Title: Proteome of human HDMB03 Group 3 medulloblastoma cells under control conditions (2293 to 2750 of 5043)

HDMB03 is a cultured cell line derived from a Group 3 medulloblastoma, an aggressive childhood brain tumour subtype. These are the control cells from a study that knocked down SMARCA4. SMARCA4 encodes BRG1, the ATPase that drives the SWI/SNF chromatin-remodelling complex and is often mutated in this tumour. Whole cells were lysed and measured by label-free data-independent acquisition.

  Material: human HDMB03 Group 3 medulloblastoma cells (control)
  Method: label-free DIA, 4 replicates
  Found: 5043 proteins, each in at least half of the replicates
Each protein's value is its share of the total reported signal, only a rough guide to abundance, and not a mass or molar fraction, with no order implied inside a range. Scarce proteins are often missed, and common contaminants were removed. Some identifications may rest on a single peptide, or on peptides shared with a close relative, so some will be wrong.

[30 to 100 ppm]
  AATF
  ABCD3
  ABHD12
  ACACA
  ACAD9
  ACBD3
  ACSL4
  ACTN1
  ADAM10
  AGPAT1
  AKAP8
  AKAP8L
  ALDOC
  AMOT
  ANXA11
  AP1G1
  AP1M1
  AP2A2
  AP2M1
  APPL1
  ARAP1
  ARHGEF1
  ARID1A
  ARL1
  ARL6IP4
  ARMC1
  ARMCX3
  ARPP19
  ASPSCR1
  ATAD2
  ATG3
  ATL2
  ATOX1
  ATP6V1E1
  ATP6V1G1
  ATXN7L3B
  BCKDHA
  BCS1L
  BDH1
  BET1
  BID
  BPTF
  BRD4
  BTAF1
  BUD23
  C8orf33
  C9orf40
  CAMKV
  CAP2
  CAPNS1
  CARS2
  CASK
  CAT
  CBX8
  CCDC12
  CCDC9
  CCNY
  CD2AP
  CDCA8
  CDK2AP1
  CDK5RAP3
  CDS2
  CELF1
  CERS6
  CFDP1
  CHAF1A
  CHMP1B
  CHMP5
  CHP1
  CHTF18
  CLGN
  CLN6
  CNOT3
  CNOT9
  CNP
  COASY
  COMMD2
  COPS4
  COPS5
  COQ6
  CORO1B
  COX6A1
  CPD
  CRIPT
  CRTAP
  CSNK1A1
  CSNK1E
  CSNK2A2
  CTDSPL2
  CTPS2
  CTR9
  CUSTOS
  CUTC
  CWC15
  CWC27
  CWF19L1
  CZIB
  DCAF16
  DCAKD
  DCTD
  DCTN1
  DCTN3
  DDX31
  DDX3Y
  DDX41
  DDX55
  DHX16
  DHX36
  DIMT1
  DNAJB4
  DPF2
  DPP7
  DST
  DTD1
  DUS3L
  DYNC1LI1
  ECI1
  EDDM3B
  EEF2K
  EHMT1
  EIF2B1
  ELAC2
  ELP1
  ELP3
  EMC2
  EMC6
  ENO3
  EOGT
  EP400
  EPB41
  ERAL1
  ERGIC3
  ERI1
  EXOC2
  F13A1
  FADS1
  FAHD2A
  FAM120A
  FAM98A
  FASTKD2
  FASTKD5
  FCF1
  FOXK2
  FTO
  FXN
  GABARAPL2
  GABPA
  GALNT2
  GAMT
  GATC
  GCLM
  GEMIN4
  GINS3
  GLIPR2
  GNAI1
  GNL1
  GNL3L
  GOPC
  GPATCH4
  GPHN
  GPKOW
  GPR89A/GPR89B
  GSK3A
  GSTM3
  GTF2F1
  HBS1L
  HCCS
  HEBP1
  HEXA
  HLTF
  HMBS
  HMG20A
  HMGCS1
  HMOX2
  HTRA1
  HTRA2
  HYPK
  IDH1
  IDH3B
  IKBIP
  ILVBL
  IMPA1
  INTS13
  INTS3
  IQGAP2
  IQSEC1
  IRGQ
  ISG20L2
  KIF22
  KPNA3
  KRI1
  KYAT1
  KYAT3
  LAMTOR1
  LARP4B
  LARP7
  LAS1L
  LBH
  LEMD2
  LRRC1
  LRRC20
  LRRC40
  LSM14B
  LTV1
  LUC7L
  LYPLA2
  LYPLAL1
  LYRM1
  MAGT1
  MAIP1
  MAP2K1
  MAP3K20
  MAPK14
  MAPK3
  MARK2
  MBLAC2
  ME1
  MEAF6
  MED6
  MEPCE
  MINPP1
  MOCS2
  MPHOSPH6
  MRM1
  MRM3
  MRPL20
  MRPL28
  MRPL3
  MRPL30
  MRPL34
  MRPL47
  MRPS14
  MRRF
  MTG1
  MTNAP1
  MTOR
  MVB12A
  MYH14
  NCAM1
  NDC1
  NEK7
  NEK9
  NELFA
  NFIA
  NFKB1
  NFS1
  NFYC
  NIF3L1
  NLE1
  NOP9
  NPTN
  NRDC
  NRF1
  NTHL1
  NUBP2
  NUDCD1
  ODR4
  OGFOD1
  OS9
  PACSIN1
  PACSIN3
  PAFAH1B1
  PAWR
  PCID2
  PDE12
  PDE6D
  PDLIM3
  PEF1
  PELP1
  PGM1
  PGM3
  PGP
  PHF10
  PHF14
  PIAS2
  PIGU
  PIN4
  PITHD1
  PLBD2
  PLD3
  PLP2
  POLD2
  POLG2
  POLR3A
  POLR3D
  POM121C/POM121
  PPHLN1
  PPIL4
  PPIP5K2
  PPM1A
  PPME1
  PPP1R10
  PPP1R9B
  PPP3CA
  PPP4R3A
  PRC1
  PRCC
  PREB
  PRKAG1
  PRKAR1A
  PRPF38B
  PRRC1
  PRTFDC1
  PSMD5
  PSMD9
  PSME3IP1
  PSMG3
  PTCD1
  PTDSS2
  PTGR3
  PTK7
  PTPN1
  PTPRF
  PTRHD1
  QPRT
  QTRT2
  RAB34
  RAB3GAP1
  RAB5B
  RAB8B
  RAD23A
  RANBP3
  RAP1BL/RAP1B
  RB1
  RBM22
  RBM34
  RBM47
  RBM6
  RBMXL1
  RCOR2
  RDH11
  RDH14
  RECQL
  REEP5
  RER1
  REXO4
  RFK
  RFT1
  RGS10
  RNASEH2C
  RNF126
  RNF20
  RNF5
  ROCK2
  RPF1
  RPIA
  RPL26
  RPS15
  RPTOR
  RRP36
  RRP7A
  RSBN1L
  RTF2
  RYBP
  SAP30BP
  SAR1B
  SARM1
  SCAMP4
  SCO1
  SDF4
  SEC11A
  SEC11C
  SF3B5
  SFXN4
  SH3BGRL2
  SIN3A
  SLC25A15
  SLC27A4
  SLC35A4
  SLC35B2
  SLC4A1AP
  SMARCA1
  SMARCD2
  SMIM20
  SNAPIN
  SNRNP27
  SPART
  SPR
  SPRYD4
  SRFBP1
  SRPK2
  SSBP3
  STX12
  STX3
  STX8
  STXBP1
  SYNGR1
  SYNGR2
  SYNJ2BP
  SYP
  TACC3
  TAF4B
  TAGLN2
  TAMM41
  TBC1D15
  TBCC
  TBCE
  TCEA3
  TEAD1/TEAD4/TEAD2/…
  TEX264
  TFB1M
  TGFBR1
  THOC1
  THOC5
  THYN1
  TIGAR
  TIMM44
  TIMM8B
  TJP1
  TK1
  TMEM165
  TMEM214
  TMEM230
  TMOD3
  TNPO2
  TOR1A
  TOX4
  TRABD
  TRIM65
  TRMT1
  TSNAX
  TTC1
  TTC9C
  TTLL13
  TUBB8
  TWF2
  TXLNA
  TXN2
  TXNDC9
  UBA6
  UBE2A
  UBE2S
  UBFD1
  UBL4A
  UBR4
  UBXN1
  UBXN7
  UNC119B
  UQCC2
  USP15
  UTP20
  UTP25
  UTP6
  VEZF1
  VSTM2B
  WAC
  WDR55
  WDR74
  YTHDF3
  ZBTB9
  ZC3H14
  ZC3H4
  ZC3H7B
  ZCCHC8
  ZFP91
  ZNF462
  ZNF609
  ZNRD2